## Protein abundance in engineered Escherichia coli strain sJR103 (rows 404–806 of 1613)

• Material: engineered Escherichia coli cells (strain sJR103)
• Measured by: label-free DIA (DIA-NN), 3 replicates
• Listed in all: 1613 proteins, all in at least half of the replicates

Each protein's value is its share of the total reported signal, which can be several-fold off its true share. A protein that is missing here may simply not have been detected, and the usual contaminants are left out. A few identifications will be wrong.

| Gene | Amount (%) |
| --- | --- |
| acrB | 0.039 |
| tolC | 0.039 |
| potA | 0.039 |
| infA | 0.039 |
| glgP | 0.038 |
| tsr | 0.038 |
| secD | 0.038 |
| artI | 0.038 |
| ybiB | 0.038 |
| rfbB | 0.038 |
| uspE | 0.038 |
| fadA | 0.038 |
| ffh | 0.038 |
| rpe | 0.038 |
| gshB | 0.038 |
| dapA | 0.038 |
| pyrC | 0.038 |
| yccJ | 0.037 |
| slyB | 0.037 |
| proQ | 0.037 |
| rhlB | 0.037 |
| cyoB | 0.037 |
| aroG | 0.037 |
| hisG | 0.037 |
| yajO | 0.037 |
| yggX | 0.037 |
| gadB | 0.037 |
| mtnN | 0.037 |
| glyQ | 0.036 |
| thrC | 0.036 |
| uspG | 0.035 |
| dksA | 0.035 |
| ushA | 0.035 |
| tktB | 0.035 |
| crl | 0.035 |
| ghrB | 0.034 |
| atpC | 0.034 |
| gdhA | 0.034 |
| hdhA | 0.034 |
| dppD | 0.034 |
| moaB | 0.034 |
| rraA | 0.034 |
| purB | 0.033 |
| xthA | 0.033 |
| trpS | 0.033 |
| elbB | 0.033 |
| cysI | 0.033 |
| trxB | 0.033 |
| can | 0.032 |
| ispG | 0.032 |
| sufD | 0.032 |
| frdB | 0.032 |
| dsbA | 0.032 |
| pmbA | 0.032 |
| ybgI | 0.032 |
| apt | 0.032 |
| uxuA | 0.032 |
| ptsG | 0.032 |
| dcp | 0.032 |
| rpmG | 0.032 |
| yhhW | 0.031 |
| trpC | 0.031 |
| prfC | 0.031 |
| purC | 0.031 |
| pepT | 0.031 |
| pdxJ | 0.031 |
| hchA | 0.03 |
| glk | 0.03 |
| prc | 0.03 |
| fur | 0.03 |
| yncE | 0.03 |
| suhB | 0.03 |
| cysB | 0.03 |
| cysJ | 0.029 |
| yicC | 0.029 |
| atpE | 0.029 |
| accB | 0.029 |
| poxB | 0.029 |
| manZ | 0.029 |
| btuB | 0.029 |
| ompR | 0.029 |
| csrA | 0.029 |
| pdxI | 0.029 |
| sseA | 0.029 |
| cysS | 0.029 |
| pyrH | 0.029 |
| mscS | 0.028 |
| trpGD | 0.028 |
| wzzB | 0.028 |
| minE | 0.028 |
| tldD | 0.028 |
| hslO | 0.028 |
| dkgA | 0.028 |
| folE | 0.028 |
| rcsB | 0.028 |
| yfeX | 0.028 |
| ddlB | 0.028 |
| rpoS | 0.027 |
| agp | 0.027 |
| btuE | 0.027 |
| rodZ | 0.027 |
| ynhG | 0.027 |
| ltaE | 0.027 |
| gor | 0.027 |
| tyrB | 0.027 |
| ssb | 0.027 |
| degQ | 0.027 |
| der | 0.027 |
| dxs | 0.027 |
| roxA | 0.026 |
| gltB | 0.026 |
| rapA | 0.026 |
| purL | 0.026 |
| proA | 0.026 |
| pssA | 0.026 |
| grxD | 0.026 |
| mtlD | 0.026 |
| ybeL | 0.026 |
| cysN | 0.026 |
| ftsY | 0.026 |
| hscA | 0.026 |
| fhuA | 0.026 |
| lipA | 0.026 |
| grxC | 0.026 |
| ycfP | 0.026 |
| pdxB | 0.025 |
| hisH | 0.025 |
| purU | 0.025 |
| fldA | 0.025 |
| ilvE | 0.025 |
| ygiN | 0.025 |
| malP | 0.025 |
| iscR | 0.025 |
| asnB | 0.025 |
| yajC | 0.025 |
| pntA | 0.024 |
| glaH | 0.024 |
| glgA | 0.024 |
| fadE | 0.024 |
| bglA | 0.024 |
| yajG | 0.024 |
| guaC | 0.024 |
| treA | 0.024 |
| cspA | 0.024 |
| nfsB | 0.024 |
| dolP | 0.024 |
| nrdB | 0.024 |
| lldD | 0.024 |
| uxaC | 0.024 |
| degP | 0.023 |
| hemB | 0.023 |
| dcrB | 0.023 |
| maoP | 0.023 |
| ychN | 0.023 |
| hflX | 0.023 |
| ybaB | 0.023 |
| deaD | 0.023 |
| rbfA | 0.022 |
| hpf | 0.022 |
| yfhM | 0.022 |
| lptB | 0.022 |
| glmU | 0.022 |
| pspA | 0.022 |
| hemX | 0.022 |
| aroK | 0.022 |
| cheZ | 0.022 |
| fabZ | 0.022 |
| oppB | 0.022 |
| pliG | 0.022 |
| mukB | 0.022 |
| curA | 0.022 |
| ucpA | 0.022 |
| fmt | 0.021 |
| rob | 0.021 |
| galM | 0.021 |
| cheY | 0.021 |
| nuoI | 0.021 |
| pfkB | 0.021 |
| ppnN | 0.021 |
| ubiE | 0.021 |
| argG | 0.021 |
| ddlA | 0.021 |
| fre | 0.021 |
| tgt | 0.021 |
| msyB | 0.021 |
| yebF | 0.02 |
| nusB | 0.02 |
| bcp | 0.02 |
| cpxR | 0.02 |
| yecA | 0.02 |
| lolB | 0.02 |
| deoA | 0.02 |
| rnb | 0.02 |
| msrA | 0.02 |
| rpmE | 0.02 |
| kdgR | 0.02 |
| nagB | 0.02 |
| yebC | 0.02 |
| yniA | 0.019 |
| cbpA | 0.019 |
| uvrA | 0.019 |
| ycaR | 0.019 |
| cysE | 0.019 |
| mrp | 0.019 |
| msrB | 0.019 |
| glf | 0.019 |
| yibN | 0.019 |
| alaA | 0.019 |
| yiaF | 0.019 |
| hinT | 0.019 |
| ydcL | 0.018 |
| murA | 0.018 |
| yeeZ | 0.018 |
| engB | 0.018 |
| sufC | 0.018 |
| qorA | 0.018 |
| glpK | 0.018 |
| hemY | 0.018 |
| panB | 0.018 |
| miaB | 0.018 |
| yfiF | 0.017 |
| hisJ | 0.017 |
| metB | 0.017 |
| lsrG | 0.017 |
| yejK | 0.017 |
| eco | 0.017 |
| menB | 0.017 |
| yhbS | 0.017 |
| sra | 0.017 |
| cheA | 0.017 |
| slp | 0.017 |
| prmB | 0.017 |
| yciO | 0.017 |
| sdhD | 0.017 |
| ftnA | 0.017 |
| hisB | 0.017 |
| ruvB | 0.017 |
| glgB | 0.017 |
| kgtP | 0.016 |
| tas | 0.016 |
| cheW | 0.016 |
| lsrF | 0.016 |
| baeS | 0.016 |
| fnr | 0.016 |
| entB | 0.016 |
| ilvD | 0.016 |
| parC | 0.016 |
| yccU | 0.016 |
| yeeN | 0.016 |
| usg | 0.016 |
| dcyD | 0.016 |
| plsB | 0.016 |
| psd | 0.016 |
| ghrA | 0.016 |
| ybiS | 0.016 |
| lpoB | 0.016 |
| pcnB | 0.016 |
| ppiA | 0.016 |
| purM | 0.016 |
| dnaB | 0.016 |
| dppF | 0.016 |
| dnaN | 0.015 |
| hcxB | 0.015 |
| hpt | 0.015 |
| ilvB | 0.015 |
| yfcZ | 0.015 |
| yeiP | 0.015 |
| rsmH | 0.015 |
| lsrB | 0.015 |
| cpdB | 0.015 |
| ydhF | 0.015 |
| mhpR | 0.015 |
| nadC | 0.015 |
| gnsB | 0.015 |
| znuC | 0.015 |
| rimP | 0.015 |
| era | 0.015 |
| lolA | 0.015 |
| gloC | 0.015 |
| dhaK | 0.015 |
| bglX | 0.015 |
| dsdA | 0.015 |
| frmA | 0.015 |
| pheA | 0.015 |
| sdhC | 0.015 |
| yhbY | 0.014 |
| ycjX | 0.014 |
| proC | 0.014 |
| pstS | 0.014 |
| mdoH | 0.014 |
| elaB | 0.014 |
| wbbI | 0.014 |
| ugpB | 0.014 |
| kdsB | 0.014 |
| cstA | 0.014 |
| yhhX | 0.014 |
| metF | 0.014 |
| ybhC | 0.014 |
| cra | 0.014 |
| hxpA | 0.014 |
| pncB | 0.014 |
| gldA | 0.014 |
| chrR | 0.014 |
| gcvH | 0.014 |
| mlaA | 0.014 |
| mgsA | 0.014 |
| obgE | 0.014 |
| xseB | 0.014 |
| corC | 0.014 |
| ribC | 0.014 |
| rfbD | 0.014 |
| folD | 0.014 |
| pyrF | 0.014 |
| ivy | 0.014 |
| rnk | 0.014 |
| hrpA | 0.014 |
| thrB | 0.013 |
| yaiA | 0.013 |
| murE | 0.013 |
| ybiT | 0.013 |
| fadH | 0.013 |
| yghU | 0.013 |
| lpxD | 0.013 |
| leuB | 0.013 |
| folP | 0.013 |
| pxpB | 0.013 |
| yebV | 0.013 |
| yqgE | 0.013 |
| srmB | 0.013 |
| ecnB | 0.013 |
| rdgC | 0.013 |
| pyrB | 0.013 |
| pth | 0.013 |
| betB | 0.013 |
| cydB | 0.013 |
| ligA | 0.013 |
| rapZ | 0.012 |
| moeA | 0.012 |
| rplW | 0.012 |
| yrdA | 0.012 |
| mpl | 0.012 |
| lpoA | 0.012 |
| azoR | 0.012 |
| yihD | 0.012 |
| yibF | 0.012 |
| cmk | 0.012 |
| fiu | 0.012 |
| nuoE | 0.012 |
| oxyR | 0.012 |
| fepA | 0.012 |
| leuA | 0.012 |
| aroF | 0.012 |
| hxpB | 0.012 |
| yedF | 0.012 |
| fumB | 0.012 |
| patZ | 0.012 |
| yhiI | 0.012 |
| gcd | 0.012 |
| lpp | 0.012 |
| pntB | 0.012 |
| sdaA | 0.012 |
| yqhD | 0.012 |
| amn | 0.012 |
| yhjG | 0.012 |
| yihI | 0.012 |
| ycbX | 0.012 |
| cysQ | 0.012 |
| purR | 0.011 |
| gpt | 0.011 |
| yceH | 0.011 |
| orn | 0.011 |
| pdhR | 0.011 |
| yagU | 0.011 |
| speD | 0.011 |
| ubiK | 0.011 |
| rfbC | 0.011 |
| secY | 0.011 |
| efeO | 0.011 |
| trmJ | 0.011 |
| gltD | 0.011 |
| glnB | 0.011 |
| proB | 0.011 |
| ydhQ | 0.011 |
| seqA | 0.011 |
| hemE | 0.011 |
| ubiG | 0.011 |
| ydiJ | 0.011 |
| pdxH | 0.011 |
| ptsN | 0.011 |
| ycdY | 0.011 |
| ytfJ | 0.011 |
| fadI | 0.011 |
| ytfQ | 0.011 |
| udk | 0.011 |
| asnA | 0.011 |
| yfgM | 0.011 |
| yciN | 0.011 |
| tehB | 0.011 |
| yeiG | 0.011 |
| ycaO | 0.011 |
| gss | 0.011 |
| gpsA | 0.011 |
| ppiC | 0.011 |